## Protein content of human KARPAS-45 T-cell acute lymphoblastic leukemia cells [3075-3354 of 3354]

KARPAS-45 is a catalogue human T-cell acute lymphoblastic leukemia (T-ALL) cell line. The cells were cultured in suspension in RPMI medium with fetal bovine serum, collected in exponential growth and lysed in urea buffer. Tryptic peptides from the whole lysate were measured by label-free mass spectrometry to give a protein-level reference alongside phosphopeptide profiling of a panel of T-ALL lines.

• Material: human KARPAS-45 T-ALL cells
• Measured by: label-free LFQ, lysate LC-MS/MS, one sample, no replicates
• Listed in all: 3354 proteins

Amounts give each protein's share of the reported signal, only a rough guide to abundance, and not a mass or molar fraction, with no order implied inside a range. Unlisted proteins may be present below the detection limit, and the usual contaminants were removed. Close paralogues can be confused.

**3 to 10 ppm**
gene name	name
AATF	Protein AATF
ACOT8	Acyl-coenzyme A thioesterase 8
ACOX3	Peroxisomal acyl-coenzyme A oxidase 3
ADARB1	Double-stranded RNA-specific editase 1
ADAT2	tRNA-specific adenosine deaminase 2
AFTPH	Aftiphilin
AKT2/AKT3	RAC-beta serine/threonine-protein kinase
ANLN	Anillin
APOOL	MICOS complex subunit MIC27
ARHGAP19	Rho GTPase-activating protein 19
ARIH2	E3 ubiquitin-protein ligase ARIH2
ARK2N	Protein ARK2N
ARMC8	Armadillo repeat-containing protein 8
ARMCX3	Armadillo repeat-containing X-linked protein 3
AURKA	Aurora kinase A
B3GLCT	Beta-1,3-glucosyltransferase
BCAS3	BCAS3 microtubule associated cell migration factor
BCL2L1	Bcl-2-like protein 1
BLOC1S3	Biogenesis of lysosome-related organelles complex 1 subunit 3
BNIP1	Vesicle transport protein SEC20
BPHL	Serine hydrolase BPHL
BRD7	Bromodomain-containing protein 7
BRD9	Bromodomain-containing protein 9
BUD23	18S rRNA (guanine-N(7))-methyltransferase
C2orf76	UPF0538 protein C2orf76
C5orf24	UPF0461 protein C5orf24
CAAP1	Caspase activity and apoptosis inhibitor 1
CBFA2T3	Protein CBFA2T3
CBX2	Chromobox protein homolog 2
CDK19	Cyclin-dependent kinase 19
CDK7/DCLK3	Cyclin-dependent kinase 7
CEP131	Centrosomal protein of 131 kDa
CKAP2	Cytoskeleton-associated protein 2
CLIP1	CAP-Gly domain-containing linker protein 1
COL12A1	Collagen alpha-1(XII) chain
COQ7	NADPH-dependent 3-demethoxyubiquinone 3-hydroxylase, mitochondrial
CPD	Carboxypeptidase D
DCAF8	DDB1- and CUL4-associated factor 8
DCP1B	mRNA-decapping enzyme 1B
DGCR8	Microprocessor complex subunit DGCR8
DHX30	ATP-dependent RNA helicase DHX30
DIP2B/DIP2A	Disco-interacting protein 2 homolog B
DNAJA4	DnaJ homolog subfamily A member 4
DNAJC1	DnaJ homolog subfamily C member 1
DSCC1	Sister chromatid cohesion protein DCC1
ECD	Protein ecdysoneless homolog
EDEM3	ER degradation-enhancing alpha-mannosidase-like protein 3
EIF2D	Eukaryotic translation initiation factor 2D
EIF4ENIF1	Eukaryotic translation initiation factor 4E transporter
EMC4	ER membrane protein complex subunit 4
ENAH	Protein enabled homolog
EPHB2	Ephrin type-B receptor 2
ERCC5	DNA excision repair protein ERCC-5
ERGIC1	Endoplasmic reticulum-Golgi intermediate compartment protein 1
ESS2	Splicing factor ESS-2 homolog
F8A1	40-kDa huntingtin-associated protein
FAM169A	Soluble lamin-associated protein of 75 kDa
FAM76B	Protein FAM76B
FBXL18	F-box/LRR-repeat protein 18
FNBP4	Formin-binding protein 4
FUNDC2	FUN14 domain-containing protein 2
GADD45GIP1	Large ribosomal subunit protein mL64
GALE	UDP-glucose 4-epimerase
GAN	Gigaxonin
GCC1	GRIP and coiled-coil domain-containing protein 1
GEMIN2	Gem-associated protein 2
GPC4	Glypican-4
GPN3	GPN-loop GTPase 3
GSN	Gelsolin
GTF2A2	Transcription initiation factor IIA subunit 2
GTF2H2C/GTF2H2	General transcription factor IIH subunit 2-like protein
GXYLT2	Glucoside xylosyltransferase 2
HAUS3	HAUS augmin-like complex subunit 3
HAUS4	HAUS augmin-like complex subunit 4
HEATR5B	HEAT repeat-containing protein 5B
HECTD1	E3 ubiquitin-protein ligase HECTD1
HMG20B	SWI/SNF-related matrix-associated actin-dependent regulator of chromatin subfamily E member 1-related
IMP4	U3 small nucleolar ribonucleoprotein protein IMP4
INIP	SOSS complex subunit C
INPP5B	Type II inositol 1,4,5-trisphosphate 5-phosphatase
INTS5	Integrator complex subunit 5
IQGAP3	Ras GTPase-activating-like protein IQGAP3
KANSL2	KAT8 regulatory NSL complex subunit 2
KDM3A	Lysine-specific demethylase 3A
KIF3A	Kinesin-like protein KIF3A
KIN	DNA/RNA-binding protein KIN17
LCLAT1	Lysocardiolipin acyltransferase 1
LGALS3BP	Galectin-3-binding protein
LRRC42	Leucine-rich repeat-containing protein 42
LUZP1	Leucine zipper protein 1
MAN2B1	Lysosomal alpha-mannosidase
MAP3K5	Mitogen-activated protein kinase kinase kinase 5
MAP3K7	Mitogen-activated protein kinase kinase kinase 7
MARS2	Methionine--tRNA ligase, mitochondrial
MBD1	Methyl-CpG-binding domain protein 1
MDC1	Mediator of DNA damage checkpoint protein 1
MED1	Mediator of RNA polymerase II transcription subunit 1
MED31	Mediator of RNA polymerase II transcription subunit 31
METTL1	tRNA (guanine-N(7)-)-methyltransferase
MIB1	E3 ubiquitin-protein ligase MIB1
MICOS13	MICOS complex subunit MIC13
MIOS	GATOR2 complex protein MIOS
MMS22L	Protein MMS22-like
MOB2	MOB kinase activator 2
MON2	Protein MON2 homolog
MRPL10	Large ribosomal subunit protein uL10m
MRPL27	Large ribosomal subunit protein bL27m
MRPL28	Large ribosomal subunit protein bL28m
MRPS18A	Large ribosomal subunit protein mL66
MRPS9	Small ribosomal subunit protein uS9m
MTMR6	Phosphatidylinositol-3,5-bisphosphate 3-phosphatase MTMR6
MTR	Methionine synthase
MYO5A/MYO5C	Unconventional myosin-Va
NDUFAF4	NADH dehydrogenase [ubiquinone] 1 alpha subcomplex assembly factor 4
NDUFB7	NADH dehydrogenase [ubiquinone] 1 beta subcomplex subunit 7
NDUFC2/NDUFC2-KCTD14	NADH dehydrogenase [ubiquinone] 1 subunit C2
NFATC1	Nuclear factor of activated T-cells, cytoplasmic 1
NSD3	Histone-lysine N-methyltransferase NSD3
NUB1	NEDD8 ultimate buster 1
NXT2	NTF2-related export protein 2
OSBPL3	Oxysterol-binding protein-related protein 3
PALLD/MYPN	Palladin
PCK2/PCK1	Phosphoenolpyruvate carboxykinase [GTP], mitochondrial
PHC3	Polyhomeotic-like protein 3
PHF3	PHD finger protein 3
PIGK	GPI-anchor transamidase
PIKFYVE	1-phosphatidylinositol 3-phosphate 5-kinase
PLEKHA1	Pleckstrin homology domain-containing family A member 1
PLPP1	Phospholipid phosphatase 1
PMF1	Polyamine-modulated factor 1
PNISR	Arginine/serine-rich protein PNISR
PNO1	RNA-binding protein PNO1
PPFIA1	Liprin-alpha-1
PPIL2	RING-type E3 ubiquitin-protein ligase PPIL2
PPOX	Protoporphyrinogen oxidase
PPP1R18	Phostensin
PPP3CB	Serine/threonine-protein phosphatase 2B catalytic subunit beta isoform
PPP6R2	Serine/threonine-protein phosphatase 6 regulatory subunit 2
PRC1	Protein regulator of cytokinesis 1
PRKAR1B	cAMP-dependent protein kinase type I-beta regulatory subunit
PRPF18	Pre-mRNA-splicing factor 18
PRPF39	Pre-mRNA-processing factor 39
RAB22A/RAB31	Ras-related protein Rab-22A
RABEP2	Rab GTPase-binding effector protein 2
RABL2B/RABL2A	Rab-like protein 2B
RBMS1/RBMS3	RNA-binding motif, single-stranded-interacting protein 1
REPIN1	DNA-binding protein REPIN1
REXO2	Oligoribonuclease, mitochondrial
RFXAP	Regulatory factor X-associated protein
RHOT1	Mitochondrial Rho GTPase 1
RMND1	Required for meiotic nuclear division protein 1 homolog
RPAP1	RNA polymerase II-associated protein 1
RPS27L	Ribosomal protein eS27-like
RPUSD2	Pseudouridylate synthase RPUSD2
RRAS2	Ras-related protein R-Ras2
RREB1	Ras-responsive element-binding protein 1
RWDD1	RWD domain-containing protein 1
SAMD9/SAMD9L	Sterile alpha motif domain-containing protein 9
SBF1	Myotubularin-related protein 5
SCD5	Stearoyl-CoA desaturase 5
SETD1A/SETD1B	Histone-lysine N-methyltransferase SETD1A
SETMAR	Histone-lysine N-methyltransferase SETMAR
SLC30A7	Zinc transporter 7
SLC4A7	Sodium bicarbonate cotransporter 3
SLC7A6OS	Probable RNA polymerase II nuclear localization protein SLC7A6OS
SNRNP48	U11/U12 small nuclear ribonucleoprotein 48 kDa protein
SNTB2	Beta-2-syntrophin
SNX8	Sorting nexin-8
SOX4/SOX12/SOX11	Transcription factor SOX-4
SP100/SP140L	Nuclear autoantigen Sp-100
SP3	Transcription factor Sp3
STAG1	Cohesin subunit SA-1
STK10	Serine/threonine-protein kinase 10
STK17A	Serine/threonine-protein kinase 17A
STX18	Syntaxin-18
STX5	Syntaxin-5
STX6	Syntaxin-6
SUDS3	Sin3 histone deacetylase corepressor complex component SDS3
TACC1	Transforming acidic coiled-coil-containing protein 1
TAF2	Transcription initiation factor TFIID subunit 2
TAF9B	Transcription initiation factor TFIID subunit 9B
TBC1D17	TBC1 domain family member 17
TBC1D5	TBC1 domain family member 5
TMEM209	Transmembrane protein 209
TMF1	TATA element modulatory factor
TNRC6B	Trinucleotide repeat-containing gene 6B protein
TRAPPC10	Trafficking protein particle complex subunit 10
TRNAU1AP	tRNA selenocysteine 1-associated protein 1
TTF2	Transcription termination factor 2
TTI2	TELO2-interacting protein 2
TTYH3	Protein tweety homolog 3
TUBGCP6	Gamma-tubulin complex component 6
UBE3C	Ubiquitin-protein ligase E3C
UBE4B	Ubiquitin conjugation factor E4 B
UBL7	Ubiquitin-like protein 7
UBR1	E3 ubiquitin-protein ligase UBR1
UBR2	E3 ubiquitin-protein ligase UBR2
UCKL1	Uridine-cytidine kinase-like 1
UNC13D	Protein unc-13 homolog D
UPF3B	Regulator of nonsense transcripts 3B
USF1	Upstream stimulatory factor 1
VAMP4	Vesicle-associated membrane protein 4
VEZF1	Vascular endothelial zinc finger 1
VPS37B	Vacuolar protein sorting-associated protein 37B
VPS53	Vacuolar protein sorting-associated protein 53 homolog
WASH3P/WASH2P/WASHC1/…	Putative WAS protein family homolog 3
WDR47	WD repeat-containing protein 47
WDR62	WD repeat-containing protein 62
YEATS4	YEATS domain-containing protein 4
YTHDC2	3'-5' RNA helicase YTHDC2
ZCRB1	Zinc finger CCHC-type and RNA-binding motif-containing protein 1
ZFYVE1	Zinc finger FYVE domain-containing protein 1
ZMIZ1/ZMIZ2	Zinc finger MIZ domain-containing protein 1
ZNF143/ZNF76	Zinc finger protein 143
ZNF217/ZNF516/ZNF536	Zinc finger protein 217
ZNF24	Zinc finger protein 24
ZNF280C/ZNF280D/ZNF280B	Zinc finger protein 280C
ZNF451	E3 SUMO-protein ligase ZNF451

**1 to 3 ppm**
gene name	description
AKAP17A	A-kinase anchor protein 17A
ANKRD54	Ankyrin repeat domain-containing protein 54
ARFIP2	Arfaptin-2
AVEN	Cell death regulator Aven
BCAP29	B-cell receptor-associated protein 29
BORCS6	BLOC-1-related complex subunit 6
C19orf53	Leydig cell tumor 10 kDa protein homolog
CACUL1	CDK2-associated and cullin domain-containing protein 1
CAMK4	Calcium/calmodulin-dependent protein kinase type IV
CAMKK2	Calcium/calmodulin-dependent protein kinase kinase 2
CCDC91	Coiled-coil domain-containing protein 91
CDAN1	Codanin-1
CIZ1	Cip1-interacting zinc finger protein
CLCN7	H(+)/Cl(-) exchange transporter 7
DCAKD	Dephospho-CoA kinase domain-containing protein
DHTKD1	2-oxoadipate dehydrogenase complex component E1
FBLN1	Fibulin-1
GTPBP3	5-taurinomethyluridine-[tRNA] synthase subunit GTPB3, mitochondrial
HABP2	Factor VII-activating protease
HASPIN	Serine/threonine-protein kinase haspin
HIF1AN	Hypoxia-inducible factor 1-alpha inhibitor
IRAK3	Interleukin-1 receptor-associated kinase 3
LIN37	Protein lin-37 homolog
LRRC41	Leucine-rich repeat-containing protein 41
MECR	Enoyl-[acyl-carrier-protein] reductase, mitochondrial
MRPS10	Small ribosomal subunit protein uS10m
MRTFB	Myocardin-related transcription factor B
MT-ND4	NADH-ubiquinone oxidoreductase chain 4
MTFP1	Mitochondrial fission process protein 1
MTMR9	Myotubularin-related protein 9
MYO1B/MYO1A	Unconventional myosin-Ib
NAA30	N-alpha-acetyltransferase 30
NFATC2IP	NFATC2-interacting protein
OS9	Protein OS-9
PARD3	Partitioning defective 3 homolog
PASK	PAS domain-containing serine/threonine-protein kinase
PEX1	Peroxisomal ATPase PEX1
PI4KB	Phosphatidylinositol 4-kinase beta
PIP5K1A/PIP5K1B/PIP5K1C	Phosphatidylinositol 4-phosphate 5-kinase type-1 alpha
SETDB1	Histone-lysine N-methyltransferase SETDB1
SH3BP5L	SH3 domain-binding protein 5-like
SIRT6	NAD-dependent protein deacylase sirtuin-6
SPATS2	Spermatogenesis-associated serine-rich protein 2
STX2/STX1A/STX1B	Syntaxin-2
STYX	Serine/threonine/tyrosine-interacting protein
SUN1	SUN domain-containing protein 1
TMEM70	Transmembrane protein 70, mitochondrial
TRAPPC6B	Trafficking protein particle complex subunit 6B
TTL	Tubulin--tyrosine ligase
UXS1	UDP-glucuronic acid decarboxylase 1
ZNF292	Zinc finger protein 292
ZNF316	Zinc finger protein 316
ZNF460	Zinc finger protein 460

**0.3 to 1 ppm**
gene	name
ATG2B	Autophagy-related protein 2 homolog B
BICD1	Protein bicaudal D homolog 1
CHN1	N-chimaerin
FBXO28	F-box only protein 28
GPR107	Protein GPR107
HECA	Headcase protein homolog
ITPRIP	Inositol 1,4,5-trisphosphate receptor-interacting protein
MCUR1	Mitochondrial calcium uniporter regulator 1
PIBF1	Progesterone-induced-blocking factor 1